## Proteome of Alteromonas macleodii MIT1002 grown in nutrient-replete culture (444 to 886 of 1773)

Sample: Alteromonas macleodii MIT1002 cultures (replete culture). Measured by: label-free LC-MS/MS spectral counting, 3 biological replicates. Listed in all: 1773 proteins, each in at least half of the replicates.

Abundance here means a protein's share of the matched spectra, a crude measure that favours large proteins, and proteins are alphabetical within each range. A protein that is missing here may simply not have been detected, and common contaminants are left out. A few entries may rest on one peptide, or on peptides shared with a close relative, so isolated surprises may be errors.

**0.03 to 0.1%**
gene or accession,name
VTP49998.1,chromosomal replication initiator protein
VTP50009.1,Cytochrome c553
VTP50012.1,Enhancing lycopene biosynthesis protein 2
VTP50016.1,methionyl-tRNA formyltransferase
VTP50017.1,peptide deformylase
VTP50026.1,shikimate dehydrogenase
VTP50037.1,DUF885 familyt
VTP50039.1,M28 family
VTP50041.1,Phosphopantothenate-cysteine ligase /Phosphopantothenoylcysteine decarboxylase
VTP50044.1,Group 4 capsule polysaccharide lipoprotein gfcB
VTP50045.1,Capsule biosynthesis GfcC
VTP50047.1,LSU ribosomal protein L28P
VTP50057.1,L-threonine 3-dehydrogenase
VTP50065.1,diguanylate cyclase/phosphodiesterase with GAF sensor
VTP50066.1,Cytochrome c5
VTP50090.1,HemY protein
VTP50091.1,uroporphyrin-3 C-methyltransferase
VTP50100.1,reactive intermediate/imine deaminase
VTP50104.1,Peroxiredoxin
VTP50105.1,hypothetical protein MIT1002_00114
VTP50106.1,iron(III) transport system substrate-binding protein
VTP50126.1,multidrug efflux pump
VTP50128.1,Acyl-CoA hydrolase
VTP50158.1,4-hydroxy-3-polyprenylbenzoate decarboxylase
VTP50160.1,6-bisphosphatase
VTP50182.1,single-strand binding protein
VTP50187.1,TonB-dependent receptor
VTP50189.1,glycerol kinase
VTP50211.1,rod shape-determining protein MreB
VTP50215.1,
VTP50256.1,hypothetical protein MIT1002_00266
VTP50265.1,hydrogenase large subunit
VTP50328.1,copper resistance protein B
VTP50329.1,CopA family
VTP50344.1,diguanylate cyclase (GGDEF) domain-containing protein
VTP50358.1,Choline dehydrogenase
VTP50360.1,protein of unknown function (DUF1080)
VTP50365.1,aconitase
VTP50367.1,Type II secretory pathway ATPase GspE/PulE or T4P pilus assembly pathway ATPase PilB
VTP50371.1,LSU ribosomal protein L23P
VTP50373.1,SSU ribosomal protein S19P
VTP50376.1,LSU ribosomal protein L16P
VTP50385.1,methyl-accepting chemotaxis sensory transducer with Cache sensor
VTP50407.1,1-aminomutase
VTP50419.1,protein of unknown function (DUF1338)
VTP50421.1,arginine succinyltransferase
VTP50432.1,3-dehydroquinate synthase
VTP50433.1,shikimate kinase
VTP50434.1,type IV pilus assembly protein PilQ
VTP50451.1,N-acetylglutamate synthase
VTP50455.1,N-acetylglutamate kinase
VTP50456.1,N-acetyl-gamma-glutamyl-phosphate reductase
VTP50473.1,Rhodanese-related sulfurtransferase
VTP50479.1,phosphatidylserine decarboxylase
VTP50487.1,acetolactate synthase
VTP50495.1,porphobilinogen synthase
VTP50497.1,Ppx/GppA phosphatase
VTP50499.1,thioredoxin
VTP50501.1,amidohydrolase
VTP50505.1,5-(carboxyamino)imidazole ribonucleotide synthase
VTP50509.1,Dipeptidyl aminopeptidase/acylaminoacyl peptidase
VTP50516.1,aldehyde dehydrogenase (NAD+)
VTP50560.1,LSU ribosomal protein L27P
VTP50561.1,GTP-binding protein
VTP50569.1,type I restriction enzyme M protein
VTP50570.1,S subunit
VTP50608.1,tRNA pseudouridine13 synthase
VTP50613.1,methyl-accepting chemotaxis sensory transducer with Cache sensor
VTP50622.1,SH3 domain protein
VTP50627.1,PTSINtr with GAF domain
VTP50630.1,thymidylate synthase
VTP50638.1,ATP-dependent helicase HepA
VTP50640.1,PhoH-like ATPase
VTP50664.1,iron complex outermembrane recepter protein
VTP50667.1,peptidyl-prolyl cis-trans isomerase A (cyclophilin A)/peptidyl-prolyl cis-trans isomerase B (cyclophilin B)
VTP50668.1,16S rRNA G1207 methylase RsmC
VTP50693.1,thiol:disulfide interchange protein DsbA
VTP50695.1,vitamin B12 transporter
VTP50697.1,cytochrome c oxidase accessory protein FixG
VTP50700.1,Acyl-CoA dehydrogenase
VTP50703.1,L-alanine-DL-glutamate epimerase
VTP50709.1,hypothetical protein MIT1002_00731
VTP50715.1,SSU ribosomal protein S21P
VTP50722.1,histidine triad (HIT) family protein
VTP50727.1,recombination associated protein RdgC
VTP50762.1,LPS-assembly protein
VTP50769.1,pyridoxine 5'-phosphate synthase
VTP50793.1,ubiquinol-cytochrome c reductase cytochrome b subunit
VTP50795.1,RNA polymerase-associated protein
VTP50805.1,RNA polymerase
VTP50806.1,lipopolysaccharide export system ATP-binding protein
VTP50810.1,arabinose-5-phosphate isomerase
VTP50812.1,phospholipid/cholesterol/gamma-HCH transport system ATP-binding protein
VTP50815.1,phospholipid transport system substrate-binding protein
VTP50818.1,UDP-N-acetylglucosamine 1-carboxyvinyltransferase
VTP50823.1,DNA-binding regulatory protein
VTP50847.1,Dipeptidyl aminopeptidase/acylaminoacyl peptidase
VTP50848.1,Ppx/GppA phosphatase
VTP50856.1,Nucleotide-binding universal stress protein
VTP50888.1,hypothetical protein MIT1002_00911
VTP50916.1,XTP/dITP diphosphohydrolase
VTP50921.1,HD-GYP domain
VTP50922.1,3-isopropylmalate dehydratase
VTP50932.1,sodium transport system ATP-binding protein
VTP50941.1,cytochrome c-type biogenesis protein CcmF
VTP50944.1,cytochrome c-type biogenesis protein CcmI
VTP50953.1,hypothetical protein MIT1002_00977
VTP50962.1,hypothetical protein MIT1002_00986
VTP50963.1,diguanylate cyclase (GGDEF) domain-containing protein
VTP50978.1,methionine aminopeptidase
VTP50981.1,uridylate kinase
VTP50988.1,periplasmic chaperone for outer membrane proteins Skp
VTP50990.1,acyl-[acyl-carrier-protein]--UDP-N-acetylglucosamine O-acyltransferase
VTP51011.1,response regulator receiver modulated CheW protein
VTP51038.1,protein of unknown function (DUF4915)
VTP51047.1,N-acetylneuraminate synthase
VTP51052.1,6-dideoxy-N-acetyl-beta-L-altrosamine transaminase
VTP51053.1,6-dehydratase
VTP51059.1,flagellar M-ring protein FliF
VTP51064.1,flagellar hook-length control protein FliK
VTP51079.1,
VTP51082.1,chromosome partitioning protein
VTP51084.1,CheW protein
VTP51086.1,homoserine O-succinyltransferase
VTP51114.1,phage shock protein A (PspA) family protein
VTP51119.1,fumarylacetoacetate (FAA) hydrolase
VTP51122.1,leucine dehydrogenase
VTP51125.1,TonB-dependent Receptor Plug Domain
VTP51135.1,outer membrane transport energization protein ExbB
VTP51137.1,outer membrane transport energization protein TonB
VTP51141.1,Outer membrane receptor proteins
VTP51160.1,bacterial peptide chain release factor 3 (bRF-3)
VTP51170.1,Endonuclease/Exonuclease/phosphatase family protein
VTP51188.1,HPt (histidine-containing phosphotransfer) domain-containing protein
VTP51190.1,glutamate-cysteine ligase
VTP51197.1,chorismate synthase
VTP51202.1,Fe-Mn family
VTP51217.1,M28 family
VTP51227.1,LysR family
VTP51245.1,Oxygen tolerance
VTP51250.1,MoxR-like ATPase
VTP51255.1,PAS domain S-box-containing protein/diguanylate cyclase (GGDEF) domain-containing protein
VTP51262.1,CBS pair
VTP51266.1,signal recognition particle subunit FFH/SRP54 (srp54)
VTP51280.1,hydrophobe/amphiphile efflux-1 (HAE1) family protein
VTP51290.1,SSU ribosomal protein S16P
VTP51306.1,chorismate mutase
VTP51326.1,Fis family
VTP51344.1,Cell division and transport-associated protein TolQ
VTP51354.1,tol-pal system protein YbgF
VTP51356.1,quinolinate synthetase
VTP51358.1,hypothetical protein MIT1002_01346
VTP51390.1,catecholate siderophore receptor
VTP51402.1,paraquat-inducible protein B
VTP51498.1,alpha chain
VTP51502.1,indole-3-glycerol phosphate synthase
VTP51508.1,anthranilate synthase
VTP51518.1,ribosomal large subunit pseudouridine synthase B
VTP51552.1,iron complex outermembrane recepter protein
VTP51560.1,molecular chaperone GrpE
VTP51566.1,Cytochrome c556
VTP51574.1,propionyl-CoA synthetase
VTP51578.1,dihydrodipicolinate reductase
VTP51580.1,carbamoyl-phosphate synthase small subunit
VTP51584.1,transcription elongation factor GreA
VTP51586.1,hypothetical protein MIT1002_01469
VTP51594.1,acetate kinase
VTP51608.1,tRNA-i(6)A37 thiotransferase enzyme MiaB
VTP51610.1,2-octaprenyl-3-methyl-6-methoxy-1
VTP51656.1,glutamyl-tRNA reductase
VTP51662.1,Response regulator receiver domain-containing protein
VTP51666.1,2-dehydro-3-deoxyphosphooctonate aldolase (KDO 8-P synthase)
VTP51706.1,succinylglutamate desuccinylase
VTP51712.1,Dipeptidyl aminopeptidase/acylaminoacyl peptidase
VTP51720.1,succinyldiaminopimelate desuccinylase
VTP51736.1,4-hydroxyphenylpyruvate dioxygenase
VTP51750.1,Multidrug efflux pump subunit AcrB
VTP51837.1,bacterial translation initiation factor 3 (bIF-3)
VTP51841.1,LSU ribosomal protein L20P
VTP51851.1,polysaccharide export outer membrane protein
VTP51866.1,diguanylate cyclase/phosphodiesterase
VTP51881.1,colanic acid/amylovoran biosynthesis glycosyltransferase
VTP51904.1,integration host factor subunit alpha
VTP51918.1,
VTP51926.1,hypothetical protein MIT1002_01649
VTP51960.1,3-methylcrotonoyl-CoA carboxylase
VTP51962.1,methylglutaconyl-CoA hydratase
VTP51964.1,3-methylcrotonyl-CoA carboxylase beta subunit
VTP52012.1,DNA polymerase-3 subunit epsilon
VTP52018.1,lipoprotein-releasing system ATP-binding protein
VTP52030.1,succinylarginine dihydrolase
VTP52048.1,oxidoreductase alpha (molybdopterin) subunit
VTP52080.1,LSU ribosomal protein L32P
VTP52086.1,[Acyl-carrier-protein] S-malonyltransferase
VTP52092.1,3-oxoacyl-[acyl-carrier-protein] synthase II
VTP52216.1,iron complex outermembrane recepter protein
VTP52254.1,alpha subunit
VTP52296.1,Nitroreductase
VTP52302.1,lipoic acid synthetase
VTP52336.1,NAD(P)-dependent dehydrogenase
VTP52346.1,phosphoglucosamine mutase
VTP52454.1,condensin subunit Smc
VTP52458.1,DNA ligase (NAD+)
VTP52464.1,ATP-binding cassette
VTP52472.1,NAD(P)-dependent dehydrogenase
VTP52476.1,SSU ribosomal protein S12P methylthiotransferase
VTP52516.1,tryptophan halogenase
VTP52518.1,TonB-dependent receptor
VTP52528.1,Glycosidase
VTP52534.1,Glycosidase
VTP52540.1,NAD(P)-dependent dehydrogenase
VTP52546.1,acyl-homoserine-lactone acylase
VTP52548.1,inner membrane peptidase. Serine peptidase. MEROPS family S49
VTP52554.1,YbgI/SA1388 family
VTP52562.1,3-hydroxyisobutyrate dehydrogenase
VTP52576.1,nucleoid-associated protein
VTP52582.1,Predicted metalloprotease
VTP52608.1,Superfamily II DNA and RNA helicase
VTP52612.1,3-oxoacid CoA-transferase subunit A
VTP52620.1,LysR family
VTP52648.1,alanine-glyoxylate aminotransferase apoenzyme
VTP52656.1,ProP effector
VTP52664.1,aminopeptidase N
VTP52674.1,hypothetical protein MIT1002_02033
VTP52678.1,dihydroorotate oxidase A
VTP52690.1,3-hydroxydecanoyl-[acyl-carrier-protein] dehydratase
VTP52772.1,Protein of unknown function (DUF1329)
VTP52774.1,hypothetical protein MIT1002_02083
VTP52780.1,Fis family
VTP52804.1,acetaldehyde dehydrogenase
VTP52806.1,4-hydroxy-2-oxovalerate aldolase
VTP52852.1,universal stress protein A
VTP52854.1,hypothetical protein MIT1002_02123
VTP52868.1,cytochrome c oxidase cbb3-type subunit 2
VTP52876.1,Cu2+-exporting ATPase
VTP52956.1,DNA translocase FtsK
VTP52966.1,Lipopolysaccharide biosynthesis regulator YciM
VTP52976.1,cytidylate kinase
VTP52978.1,3-phosphoshikimate 1-carboxyvinyltransferase
VTP52984.1,3-demethylubiquinone-9 3-methyltransferase
VTP52988.1,ribonucleoside-diphosphate reductase class Ia beta subunit
VTP52998.1,
VTP53008.1,Beta-barrel assembly machine subunit BamC
VTP53010.1,dihydrodipicolinate synthase
VTP53014.1,peroxiredoxin Q/BCP
VTP53032.1,hypothetical protein MIT1002_02218
VTP53034.1,phosphoribosylformylglycinamidine cyclo-ligase
VTP53035.1,formyltetrahydrofolate-dependent phosphoribosylglycinamide formyltransferase
VTP53047.1,tRNA (mo5U34)-methyltransferase
VTP53053.1,glucosyl-3-phosphoglycerate synthase
VTP53067.1,MoxR-like ATPase
VTP53111.1,gamma-glutamyltransferase 1 Threonine peptidase. MEROPS family T03
VTP53117.1,Dipeptidyl aminopeptidase/acylaminoacyl peptidase
VTP53121.1,FMN-dependent NADH-azoreductase
VTP53125.1,cystathionine gamma-synthase
VTP53133.1,Peptidase S46
VTP53157.1,prolyl oligopeptidase Serine peptidase. MEROPS family S09A
VTP53161.1,MFP subunit
VTP53165.1,electron transfer flavoprotein alpha subunit apoprotein
VTP53181.1,Fur family
VTP53253.1,molybdenum cofactor biosynthesis protein B
VTP53291.1,methionine synthase (B12-independent)
VTP53313.1,DNA helicase/exodeoxyribonuclease V
VTP53321.1,PAS domain S-box-containing protein/diguanylate cyclase (GGDEF) domain-containing protein
VTP53333.1,hypothetical protein MIT1002_02370
VTP53345.1,Fis family
VTP53349.1,His Kinase A (phospho-acceptor) domain-containing protein
VTP53377.1,AGCS family
VTP53379.1,Murein tripeptide amidase MpaA
VTP53387.1,6-phosphogluconate dehydrogenase (decarboxylating)
VTP53389.1,glycogen operon protein
VTP53401.1,glucokinase
VTP53455.1,glucuronate isomerase
VTP53502.1,Methyl-accepting chemotaxis protein
VTP53512.1,NADP-dependent alcohol dehydrogenase
VTP53568.1,dCTP deaminase
VTP53590.1,cysteinyl-tRNA synthetase
VTP53592.1,peptidyl-prolyl cis-trans isomerase B (cyclophilin B)
VTP53636.1,dihydrofolate synthase / folylpolyglutamate synthase
VTP53659.1,TolB amino-terminal domain-containing protein
VTP53723.1,Poly(hydroxyalcanoate) granule associated protein (phasin)
VTP53725.1,oligopeptidase B Serine peptidase. MEROPS family S09A
VTP53727.1,GntR family
VTP53745.1,long-chain acyl-CoA synthetase
VTP53791.1,TPR repeat
VTP53835.1,histidinol phosphate aminotransferase apoenzyme
VTP53837.1,imidazoleglycerol-phosphate dehydratase
VTP53841.1,1-(5-phosphoribosyl)-5-[(5-phosphoribosylamino)methylidenea mino] imidazole-4-carboxamide isomerase
VTP53843.1,imidazole glycerol phosphate synthase subunit hisF
VTP53851.1,zinc protease
VTP53875.1,DNA polymerase-3 subunit gamma/tau
VTP53917.1,Beta-barrel assembly machine subunit BamD
VTP53963.1,UDP-3-O-[3-hydroxymyristoyl] glucosamine N-acyltransferase
VTP53973.1,phosphoserine phosphatase
VTP54008.1,nitrogen regulatory protein P-II family
VTP54026.1,type IV pilus assembly protein PilY1
VTP54046.1,SSU ribosomal protein S20P
VTP54068.1,DNA-binding protein HU-beta
VTP54080.1,
VTP54090.1,phospholipase A1
VTP54100.1,Exodeoxyribonuclease VII large subunit
VTP54108.1,GTP-binding protein
VTP54118.1,cytoskeleton protein RodZ
VTP54120.1,type IV pilus assembly protein PilF
VTP54135.1,Iron-regulated ABC transporter permease protein SufD
VTP54137.1,Iron-regulated ABC transporter ATPase subunit SufC
VTP54151.1,tRNA (cytidine32/uridine32-2'-O)-methyltransferase
VTP54153.1,myo-inositol-1(or 4)-monophosphatase
VTP54163.1,protein translocase subunit yajC
VTP54173.1,phage shock protein A (PspA) family protein
VTP54201.1,isocitrate lyase
VTP54203.1,LysR family
VTP54253.1,succinoglycan biosynthesis protein ExoV
VTP54267.1,Sulfotransferase domain-containing protein
VTP54275.1,6-mannosyltransferase
VTP54279.1,PEP-CTERM locus subfamily
VTP54283.1,polysaccharide export outer membrane protein
VTP54287.1,exopolysaccharide/PEP-CTERM locus tyrosine autokinase
VTP54289.1,PEP-CTERM system associated
VTP54297.1,glutamate-ammonia-ligase adenylyltransferase
VTP54326.1,uracil phosphoribosyltransferase
VTP54354.1,Heat shock protein HslJ
VTP54372.1,hypothetical protein MIT1002_02916
VTP54398.1,lactoylglutathione lyase
VTP54442.1,hypothetical protein MIT1002_02951
VTP54486.1,aminomethyltransferase
VTP54503.1,2-octaprenyl-6-methoxyphenol hydroxylase /2-octaprenyl-3-methyl-6-methoxy-1
VTP54505.1,2-octaprenyl-6-methoxyphenol hydroxylase
VTP54513.1,ribokinase
VTP54515.1,Inosine-uridine nucleoside N-ribohydrolase
VTP54521.1,ribose-5-phosphate isomerase
VTP54525.1,Putative salt-induced outer membrane protein YdiY
VTP54545.1,GntR family
VTP54547.1,AmpE protein
VTP54596.1,6-diaminopimelate ligase
VTP54598.1,peptidoglycan synthetase FtsI
VTP54610.1,membrane dipeptidase
VTP54620.1,Lysophospholipase
VTP54632.1,Fis family
VTP54636.1,beta-ketodecanoyl-[acyl-carrier-protein] synthase
VTP54639.1,hypothetical protein MIT1002_03051
VTP54647.1,glutathione synthase
VTP54655.1,twitching motility protein PilU
VTP54661.1,pyrroline-5-carboxylate reductase
VTP54690.1,hypothetical protein MIT1002_03077
VTP54706.1,homoserine kinase
VTP54764.1,hypothetical protein MIT1002_03114
VTP54768.1,Glycosyltransferase involved in cell wall bisynthesis
VTP54770.1,phosphoheptose isomerase
VTP54789.1,methylisocitrate lyase
VTP54790.1,2-methylcitrate synthase
VTP54807.1,adenosylhomocysteine nucleosidase
VTP54851.1,septum site-determining protein MinD
VTP54909.1,Signal transduction histidine kinase
VTP54996.1,hypothetical protein MIT1002_03240
VTP55056.1,metallo-beta-lactamase family protein
VTP55064.1,adenosylhomocysteinase
VTP55107.1,Ribose 5-phosphate isomerase RpiB
VTP55163.1,methyl-accepting chemotaxis sensory transducer with Pas/Pac sensor
VTP55261.1,phosphoadenylylsulfate reductase (thioredoxin)
VTP55269.1,hypothetical protein MIT1002_03382
VTP55329.1,hypothetical protein MIT1002_03412
VTP55365.1,hypothetical protein MIT1002_03430
VTP55373.1,outer membrane transport energization protein ExbD
VTP55381.1,cellulose synthase subunit
VTP55469.1,thiamine biosynthesis lipoprotein
VTP55485.1,FKBP-type peptidyl-prolyl cis-trans isomerase FklB
VTP55519.1,cation/acetate symporter
VTP55527.1,SSU ribosomal protein S6P modification protein
VTP55544.1,Predicted oxidoreductase
VTP55580.1,methyl-accepting chemotaxis protein
VTP55596.1,ABC-type multidrug transport system
VTP55602.1,hypothetical protein MIT1002_03555
VTP55608.1,dTDP-4-dehydrorhamnose reductase
VTP55610.1,5-epimerase
VTP55612.1,Glucose-1-phosphate thymidylyltransferase
VTP55618.1,hypothetical protein MIT1002_03563
VTP55628.1,Glycosyltransferase involved in cell wall bisynthesis
VTP55652.1,GT2 family
VTP55660.1,LSU ribosomal protein L17P
VTP55666.1,SSU ribosomal protein S11P
VTP55672.1,protein translocase subunit secY/sec61 alpha
VTP55680.1,LSU ribosomal protein L18P
VTP55684.1,SSU ribosomal protein S8P
VTP55700.1,23S rRNA Gm-2251 2'-O-methyltransferase
VTP55724.1,Peptidase family M28
VTP55744.1,cold-shock DNA-binding protein family
VTP55746.1,2-octaprenylphenol hydroxylase
VTP55750.1,4-benzoquinol methylase
VTP55768.1,iron complex outermembrane recepter protein
VTP55778.1,hypothetical protein MIT1002_03645
VTP55780.1,Formylglycine-generating enzyme
VTP55841.1,LSU ribosomal protein L31P
VTP55845.1,malate dehydrogenase (oxaloacetate-decarboxylating)(NADP+)
VTP55867.1,diguanylate phosphodiesterase
VTP55873.1,signal recognition particle-docking protein FtsY
VTP55885.1,aminopeptidase B. Metallo peptidase. MEROPS family M17
VTP55893.1,poly(A) polymerase
VTP55897.1,ketopantoate hydroxymethyltransferase
VTP55976.1,LSU ribosomal protein L12P
VTP55982.1,LSU ribosomal protein L11P
VTP56002.1,ATP-dependent RNA helicase DbpA
VTP56006.1,dihydroorotase
VTP56072.1,ferrochelatase
VTP56082.1,RNA-binding protein Hfq
VTP56142.1,SSU ribosomal protein S6P
VTP56178.1,Glycosyl hydrolases family 16
VTP56186.1,4-beta-glucosidase
VTP56230.1,5'-nucleotidase
VTP56258.1,hypothetical protein MIT1002_03876
VTP56276.1,NADH dehydrogenase
VTP56282.1,adenosylhomocysteine nucleosidase
VTP56284.1,LysR family
VTP56288.1,hypothetical protein MIT1002_03891
VTP56324.1,NAD(P) transhydrogenase subunit alpha
VTP56330.1,SapC protein
VTP56390.1,biotin carboxyl carrier protein
VTP56406.1,Tat (twin-arginine translocation) pathway signal sequence
VTP56426.1,Predicted methyltransferase
VTP56436.1,phosphoribulokinase
VTP56456.1,type II secretion system protein C (GspC)
VTP56460.1,type II secretion system protein E (GspE)
VTP56462.1,type II secretion system protein F (GspF)
VTP56474.1,general secretion pathway protein L
VTP56480.1,DUF945 family
VTP56498.1,glucans biosynthesis protein
VTP56542.1,Zinc carboxypeptidase
VTP56554.1,Polysaccharide deacetylase
VTP56580.1,hypothetical protein MIT1002_04037
VTP56630.1,Protein of unknown function (DUF3014)
VTP56634.1,Imidazolonepropionase
VTP56644.1,orotate phosphoribosyltransferase
VTP56646.1,
VTP56652.1,hypothetical protein MIT1002_04074
VTP56680.1,hypothetical protein MIT1002_04088
VTP56682.1,hypothetical protein MIT1002_04089
VTP56688.1,type I restriction enzyme M protein
VTP56728.1,ATP synthase F1 subcomplex epsilon subunit
VTP56736.1,ATP synthase F1 subcomplex delta subunit
VTP56752.1,tRNA uridine 5-carboxymethylaminomethyl modification enzyme
VTP56762.1,hypothetical protein MIT1002_04129
VTP58041.1,chromosome partitioning protein
VTP58122.1,EAL domain